## AMN, Protein amnionless in Homo sapiens

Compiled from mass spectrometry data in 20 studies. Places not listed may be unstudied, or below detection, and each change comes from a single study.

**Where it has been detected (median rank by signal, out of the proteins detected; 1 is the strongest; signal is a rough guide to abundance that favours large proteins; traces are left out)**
  kidney tubulointerstitium; #960 of 6800 (1 study)
  kidney; #960 of 3100 (8 studies, middle half 650 to 1200)
  kidney tubules; #1200 of 5000 (1 study)
  kidney cortex; #1300 of 4600 (2 studies, 1000 to 1500)
  jejunal enterocytes; #1500 of 6200 (1 study)
  jejunal mucosa; #1600 of 6400 (1 study)
  tubulointerstitium; #790 of 1300 (1 study)
  induced hepatocytes; #2800 of 5900 (1 study)
  Caco-2 cells; #3000 of 5200 (1 study)

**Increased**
  adrenal gland tissue from children | adrenocortical tumour vs normal adrenal tissue | 1.7-fold (n=32)
  induced hepatocytes differentiated from human iPSCs in culture vs human induced pluripotent stem cells | induced hepatocytes vs iPSCs, both control | quantified only in iHep control (n=5)
  human Ff-I01 iPSCs differentiated into hepatocyte-like cells in 2D culture | day 9 of differentiation vs day 0 iPSCs | 2.2-fold (n=3)
  human Ff-I01 iPSCs differentiated into hepatocyte-like cells in 2D culture | day 11 of differentiation vs day 0 iPSCs | 30-fold (n=3)
  human Ff-I01 iPSCs differentiated into hepatocyte-like cells in 2D culture | day 13 of differentiation vs day 0 iPSCs | 60-fold (n=3)
  human Ff-I01 iPSCs differentiated into hepatocyte-like cells in 2D culture | day 17 of differentiation vs day 0 iPSCs | 53-fold (n=2)
  human Ff-I01 iPSCs differentiated into hepatocyte-like cells in 2D culture | day 21 of differentiation vs day 0 iPSCs | 17-fold (n=3)

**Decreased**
  extracellular vesicles isolated from human amniotic fluid | term vs second trimester gestation | 3.2-fold (n=6)
  human Caco-2 cells | TNFa-mix vs untreated | 2.4-fold (n=6)
  human HepG2 cells | PRMT6 knockout vs none, both in JMJD5 knockout cells | 2.2-fold (n=3)
  adjacent non-tumour kidney tissue from patients with chromophobe renal cell carcinoma | chromophobe renal cell carcinoma tumour vs adjacent healthy kidney tissue | quantified only in healthy kidney (n=10)